## Mycolicibacterium smegmatis argG Argininosuccinate synthase [A0QYS6]

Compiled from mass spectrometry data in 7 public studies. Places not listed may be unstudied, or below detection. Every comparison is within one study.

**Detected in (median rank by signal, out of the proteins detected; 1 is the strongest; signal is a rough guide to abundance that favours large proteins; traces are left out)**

cultured cells | no. 290 of 3200 (6 studies, 150 to 1000)

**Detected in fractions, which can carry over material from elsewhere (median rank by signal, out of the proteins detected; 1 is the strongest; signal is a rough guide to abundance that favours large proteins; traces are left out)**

cultured cells, soluble fraction | no. 54 of 1600 (1 study)
cultured cells, ribosomes | no. 580 of 3100 (1 study)